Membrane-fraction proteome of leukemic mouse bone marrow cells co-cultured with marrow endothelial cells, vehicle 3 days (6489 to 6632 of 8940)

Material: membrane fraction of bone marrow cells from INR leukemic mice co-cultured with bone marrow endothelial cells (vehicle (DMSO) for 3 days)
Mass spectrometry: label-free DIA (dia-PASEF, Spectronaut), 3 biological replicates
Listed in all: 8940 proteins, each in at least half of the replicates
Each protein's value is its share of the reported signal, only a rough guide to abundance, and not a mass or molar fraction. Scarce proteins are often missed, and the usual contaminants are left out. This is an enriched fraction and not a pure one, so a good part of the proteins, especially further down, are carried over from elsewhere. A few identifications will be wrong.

| rank | gene | protein name | abundance (ppm) | known location |
| --- | --- | --- | --- | --- |
| 6489 | Kctd1 | BTB/POZ domain-containing protein KCTD1 | 6.9 | nucleus |
| 6490 | Arpin | Arpin | 6.8 | cell projection and lamellipodium |
| 6491 | Kdelr2 | ER lumen protein-retaining receptor 2 | 6.8 | endoplasmic reticulum and Golgi |
| 6492 | Trpc4ap | Short transient receptor potential channel 4-associated protein | 6.8 | cytoplasm and perinuclear region |
| 6493 | Copz2 | Coatomer subunit zeta-2 | 6.8 | cytoplasm and cytosol |
| 6494 | Chchd7 | Coiled-coil-helix-coiled-coil-helix domain-containing protein 7 | 6.8 | mitochondrion |
| 6495 | Igsf6 | Immunoglobulin superfamily member 6 | 6.8 | membrane |
| 6496 | Eri1 | 3'-5' exoribonuclease 1 | 6.8 | cytoplasm and nucleus |
| 6497 | Eif4ebp2 | Eukaryotic translation initiation factor 4E-binding protein 2 | 6.8 | cytoplasm and nucleus |
| 6498 | Fbxo42 | F-box only protein 42 | 6.8 |  |
| 6499 | Tlr4 | Toll-like receptor 4 | 6.8 | cell membrane and early endosome |
| 6500 | Camk1d | Calcium/calmodulin-dependent protein kinase type 1D | 6.8 | cytoplasm and nucleus |
| 6501 | Trem3 | Triggering receptor expressed on myeloid cells 3 | 6.8 | cell membrane |
| 6502 | Ndel1 | Nuclear distribution protein nudE-like 1 | 6.8 | cytoplasm and cytoskeleton |
| 6503 | Lrig2 | Leucine-rich repeats and immunoglobulin-like domains protein 2 | 6.8 | cell membrane and cytoplasm |
| 6504 | R3hcc1l | Coiled-coil domain-containing protein R3HCC1L | 6.8 |  |
| 6505 | Dsp | Desmoplakin | 6.8 | cell junction and desmosome |
| 6506 | Lpl | Lipoprotein lipase | 6.8 | cell membrane and secreted |
| 6507 | Akt3 | RAC-gamma serine/threonine-protein kinase | 6.8 | nucleus and cytoplasm |
| 6508 | Fbxl8 | F-box/LRR-repeat protein 8 | 6.8 |  |
| 6509 | Lrsam1 | E3 ubiquitin-protein ligase LRSAM1 | 6.8 | cytoplasm |
| 6510 | Shfl | Shiftless antiviral inhibitor of ribosomal frameshifting protein homolog | 6.8 | cytoplasm and nucleus |
| 6511 | Cdkn1a | Cyclin-dependent kinase inhibitor 1 | 6.8 | cytoplasm and nucleus |
| 6512 | Atg10 | Ubiquitin-like-conjugating enzyme ATG10 | 6.8 | cytoplasm |
| 6513 | Mocs2 | Molybdopterin synthase catalytic subunit | 6.7 | cytoplasm and cytosol |
| 6514 | Cflar | CASP8 and FADD-like apoptosis regulator | 6.7 |  |
| 6515 | Tiam1 | Rho guanine nucleotide exchange factor TIAM1 | 6.7 | cell junction and cell membrane |
| 6516 | Tmcc3 | Transmembrane and coiled-coil domain protein 3 | 6.7 | endoplasmic reticulum |
| 6517 | Inpp5f | Phosphatidylinositide phosphatase SAC2 | 6.7 | membrane and clathrin-coated pit |
| 6518 | Tmem248 | Transmembrane protein 248 | 6.7 | membrane |
| 6519 | Clk2 | Dual specificity protein kinase CLK2 | 6.7 | nucleus |
| 6520 | Ccnb2 | G2/mitotic-specific cyclin-B2 | 6.7 |  |
| 6521 | Pdrg1 | p53 and DNA damage-regulated protein 1 | 6.7 | cytoplasm |
| 6522 | Setdb1 | Histone-lysine N-methyltransferase SETDB1 | 6.7 | nucleus and chromosome |
| 6523 | Dhrs11 | Dehydrogenase/reductase SDR family member 11 | 6.7 | secreted |
| 6524 | Dtnb | Dystrobrevin beta | 6.7 | cytoplasm and postsynaptic density |
| 6525 | Megf8 | Multiple epidermal growth factor-like domains protein 8 | 6.7 | membrane |
| 6526 | Ndufv3 | NADH dehydrogenase [ubiquinone] flavoprotein 3, mitochondrial | 6.7 | mitochondrion |
| 6527 | Amotl2 | Angiomotin-like protein 2 | 6.7 | recycling endosome and cytoplasm |
| 6528 | Nbr1 | Next to BRCA1 gene 1 protein | 6.7 | cytoplasm and cytoplasmic vesicle |
| 6529 | Sap30l | Histone deacetylase complex subunit SAP30L | 6.7 | nucleus and nucleolus |
| 6530 | Ppm1h | Protein phosphatase 1H | 6.7 | nucleus and cytoplasm |
| 6531 | Dnajb14 | DnaJ homolog subfamily B member 14 | 6.7 | endoplasmic reticulum and nucleus |
| 6532 | St3gal5 | Lactosylceramide alpha-2,3-sialyltransferase | 6.7 | Golgi |
| 6533 | Xk | Endoplasmic reticulum membrane adapter protein XK | 6.7 | endoplasmic reticulum |
| 6534 | Nmt2 | Glycylpeptide N-tetradecanoyltransferase 2 | 6.7 | cytoplasm and membrane |
| 6535 | DSCC1 | Sister chromatid cohesion protein DCC1 | 6.7 | nucleus |
| 6536 | Gmcl1 | Germ cell-less protein-like 1 | 6.7 | nucleus |
| 6537 | Med31 | Mediator of RNA polymerase II transcription subunit 31 | 6.7 | nucleus |
| 6538 | Gpcpd1 | Glycerophosphocholine phosphodiesterase GPCPD1 | 6.6 | cytoplasm and cytosol |
| 6539 | Tma16 | Translation machinery-associated protein 16 | 6.6 | nucleus |
| 6540 | Mms22l | Protein MMS22-like | 6.6 | nucleus and chromosome |
| 6541 | Itih2 | Inter-alpha-trypsin inhibitor heavy chain H2 | 6.6 | secreted |
| 6542 | Topbp1 | DNA topoisomerase 2-binding protein 1 | 6.6 | nucleus and chromosome |
| 6543 | Sirt6 | NAD-dependent protein deacylase sirtuin-6 | 6.6 | nucleus and chromosome |
| 6544 | Zcrb1 | Zinc finger CCHC-type and RNA-binding motif-containing protein 1 | 6.6 | nucleus and nucleoplasm |
| 6545 | Bcat1 | Branched-chain-amino-acid aminotransferase, cytosolic | 6.6 | cytoplasm |
| 6546 | Aff4 | AF4/FMR2 family member 4 | 6.6 | nucleus and chromosome |
| 6547 | Hps4 | BLOC-3 complex member HPS4 | 6.6 |  |
| 6548 | Champ1 | Chromosome alignment-maintaining phosphoprotein 1 | 6.6 | nucleus and chromosome |
| 6549 | Dstyk | Dual serine/threonine and tyrosine protein kinase | 6.6 | cytoplasm and cell membrane |
| 6550 | Appbp2 | Amyloid protein-binding protein 2 | 6.6 | nucleus and cytoplasm |
| 6551 | Gpr171 | G-protein coupled receptor 171 | 6.6 | cell membrane |
| 6552 | Pygm | Glycogen phosphorylase, muscle form | 6.6 |  |
| 6553 | Stk38l | Serine/threonine-protein kinase 38-like | 6.6 | cytoplasm and cytoskeleton |
| 6554 | Zdhhc12 | Palmitoyltransferase ZDHHC12 | 6.6 | Golgi and endoplasmic reticulum |
| 6555 | Rwdd1 | RWD domain-containing protein 1 | 6.6 |  |
| 6556 | Sec14l2 | SEC14-like protein 2 | 6.6 | cytoplasm and nucleus |
| 6557 | Papolg | Poly(A) polymerase gamma | 6.6 | nucleus |
| 6558 | Fgd6 | FYVE, RhoGEF and PH domain-containing protein 6 | 6.6 | cytoplasm and cytoskeleton |
| 6559 | Ulk3 | Serine/threonine-protein kinase ULK3 | 6.6 | cytoplasm |
| 6560 | Mfsd9 | Major facilitator superfamily domain-containing protein 9 | 6.6 | membrane |
| 6561 | Map2k5 | Dual specificity mitogen-activated protein kinase kinase 5 | 6.6 | cytoplasm |
| 6562 | Msr1 | Macrophage scavenger receptor types I and II | 6.6 | membrane |
| 6563 | Tnks1bp1 | 182 kDa tankyrase-1-binding protein | 6.6 | nucleus and cytoplasm |
| 6564 | Adgra2 | Adhesion G protein-coupled receptor A2 | 6.5 | cell membrane and cell projection |
| 6565 | Abcg2 | Broad substrate specificity ATP-binding cassette transporter ABCG2 | 6.5 | cell membrane and apical cell membrane |
| 6566 | Odf2 | Outer dense fiber protein 2 | 6.5 | cytoplasm and cytoskeleton |
| 6567 | Pdik1l | Serine/threonine-protein kinase PDIK1L | 6.5 | nucleus |
| 6568 | Efemp2 | EGF-containing fibulin-like extracellular matrix protein 2 | 6.5 | secreted and extracellular space |
| 6569 | Tmem220 | Transmembrane protein 220 | 6.5 | membrane |
| 6570 | Nr2c1 | Nuclear receptor subfamily 2 group C member 1 | 6.5 | nucleus and pml body |
| 6571 | Grm1 | Metabotropic glutamate receptor 1 | 6.5 | cell membrane and postsynaptic cell membrane |
| 6572 | Usp16 | Ubiquitin carboxyl-terminal hydrolase 16 | 6.5 | nucleus and cytoplasm |
| 6573 | Nuak2 | NUAK family SNF1-like kinase 2 | 6.5 |  |
| 6574 | Zmiz2 | Zinc finger MIZ domain-containing protein 2 | 6.5 | nucleus |
| 6575 | Slc7a6os | Probable RNA polymerase II nuclear localization protein SLC7A6OS | 6.5 | cytoplasm and nucleus |
| 6576 | Flt4 | Vascular endothelial growth factor receptor 3 | 6.5 | cell membrane and cytoplasm |
| 6577 | Arhgef12 | Rho guanine nucleotide exchange factor 12 | 6.5 | cytoplasm and membrane |
| 6578 | Jmy | Junction-mediating and -regulatory protein | 6.5 | nucleus and cytoplasmic vesicle |
| 6579 | Nudt6 | Nucleoside diphosphate-linked moiety X motif 6 | 6.5 | cytoplasm and nucleus |
| 6580 | Slc39a13 | Zinc transporter ZIP13 | 6.5 | Golgi and cytoplasmic vesicle membrane |
| 6581 | Mrtfb | Myocardin-related transcription factor B | 6.5 | nucleus |
| 6582 | Arap3 | Arf-GAP with Rho-GAP domain, ANK repeat and PH domain-containing protein 3 | 6.5 | cytoplasm and cell membrane |
| 6583 | Cmc4 | Cx9C motif-containing protein 4 | 6.5 | mitochondrion |
| 6584 | Rsl24d1 | Probable ribosome biogenesis protein RLP24 | 6.5 | nucleus and nucleolus |
| 6585 | Prkx | cAMP-dependent protein kinase catalytic subunit PRKX | 6.5 | cytoplasm and nucleus |
| 6586 | Chmp7 | Charged multivesicular body protein 7 | 6.5 | cytoplasm and nucleus |
| 6587 | Ttc4 | Tetratricopeptide repeat protein 4 | 6.4 | nucleus and nucleoplasm |
| 6588 | Prss57 | Serine protease 57 | 6.4 | cytoplasmic granule lumen and secreted |
| 6589 | Cep290 | Centrosomal protein of 290 kDa | 6.4 | cytoplasm and cytoskeleton |
| 6590 | Wdr83 | WD repeat domain-containing protein 83 | 6.4 | cytoplasm and lysosome |
| 6591 | Mmp12 | Macrophage metalloelastase | 6.4 | secreted and extracellular space |
| 6592 | Gprc5b | G-protein coupled receptor family C group 5 member B | 6.4 | cell membrane and cytoplasmic vesicle membrane |
| 6593 | Senp1 | Sentrin-specific protease 1 | 6.4 | nucleus and cytoplasm |
| 6594 | Cd200 | OX-2 membrane glycoprotein | 6.4 | cell membrane |
| 6595 | Lhpp | Phospholysine phosphohistidine inorganic pyrophosphate phosphatase | 6.4 | cytoplasm and nucleus |
| 6596 | Kin | DNA/RNA-binding protein KIN17 | 6.4 | nucleus and cytoplasm |
| 6597 | Qtrt2 | Queuine tRNA-ribosyltransferase accessory subunit 2 | 6.4 | cytoplasm and mitochondrion |
| 6598 | Cep76 | Centrosomal protein of 76 kDa | 6.4 | cytoplasm and cytoskeleton |
| 6599 | F5 | Coagulation factor V | 6.4 | secreted |
| 6600 | Cd300ld3 | CMRF35-like molecule 3 | 6.4 | cell membrane and early endosome |
| 6601 | Gca | Grancalcin | 6.4 | cytoplasm and cytoplasmic granule membrane |
| 6602 | Dnajc4 | DnaJ homolog subfamily C member 4 | 6.4 | membrane |
| 6603 | Alms1 | Centrosome-associated protein ALMS1 | 6.4 | cytoplasm and cytoskeleton |
| 6604 | Ubr3 | E3 ubiquitin-protein ligase UBR3 | 6.4 | membrane |
| 6605 | Nudt17 | m7GpppN-mRNA hydrolase NUDT17 | 6.4 |  |
| 6606 | Pigw | Glucosaminyl-phosphatidylinositol-acyltransferase PIGW | 6.4 | endoplasmic reticulum |
| 6607 | Zfp91 | E3 ubiquitin-protein ligase ZFP91 | 6.4 | nucleus |
| 6608 | Kif20a | Kinesin-like protein KIF20A | 6.4 | Golgi and cytoplasm |
| 6609 | Map4k2 | Mitogen-activated protein kinase kinase kinase kinase 2 | 6.4 | cytoplasm and basolateral cell membrane |
| 6610 | Sike1 | Suppressor of IKBKE 1 | 6.4 | cytoplasm |
| 6611 | Pitpnm2 | Membrane-associated phosphatidylinositol transfer protein 2 | 6.4 | endomembrane system and cytoplasm |
| 6612 | Wdr24 | GATOR2 complex protein WDR24 | 6.4 | lysosome |
| 6613 | Blzf1 | Golgin-45 | 6.4 | Golgi |
| 6614 | Rad54l2 | Helicase ARIP4 | 6.4 | nucleus |
| 6615 | Map3k5 | Mitogen-activated protein kinase kinase kinase 5 | 6.3 | cytoplasm and endoplasmic reticulum |
| 6616 | Znhit3 | Zinc finger HIT domain-containing protein 3 | 6.3 | cytoplasm and nucleus |
| 6617 | Cdc42bpg | Serine/threonine-protein kinase MRCK gamma | 6.3 | cytoplasm |
| 6618 | Kptn | KICSTOR complex protein kaptin | 6.3 | lysosome and cell projection |
| 6619 | Ssh3 | Protein phosphatase Slingshot homolog 3 | 6.3 | cytoplasm and cytoskeleton |
| 6620 | Hivep1 | Zinc finger protein 40 | 6.3 | nucleus |
| 6621 | Washc3 | WASH complex subunit 3 | 6.3 | early endosome |
| 6622 | Cdt1 | DNA replication factor Cdt1 | 6.3 | nucleus and chromosome |
| 6623 | Osbpl10 | Oxysterol-binding protein-related protein 10 | 6.3 | cytoplasm and cytoskeleton |
| 6624 | Polr3b | DNA-directed RNA polymerase III subunit RPC2 | 6.3 | nucleus and cytoplasm |
| 6625 | Tbp | TATA-box-binding protein | 6.3 | nucleus |
| 6626 | Def8 | Differentially expressed in FDCP 8 | 6.3 |  |
| 6627 | Drosha | Ribonuclease 3 | 6.3 | nucleus and nucleolus |
| 6628 | Smarca2 | SWI/SNF-related matrix-associated actin-dependent regulator of chromatin subfamily A member 2 | 6.3 | nucleus |
| 6629 | Pet100 | Protein PET100 homolog, mitochondrial | 6.3 | membrane and mitochondrion |
| 6630 | Abcb4 | Phosphatidylcholine translocator ABCB4 | 6.3 | cell membrane and apical cell membrane |
| 6631 | Naip2 | Baculoviral IAP repeat-containing protein 1b | 6.3 |  |
| 6632 | Hs6st1 | Heparan-sulfate 6-O-sulfotransferase 1 | 6.3 | membrane |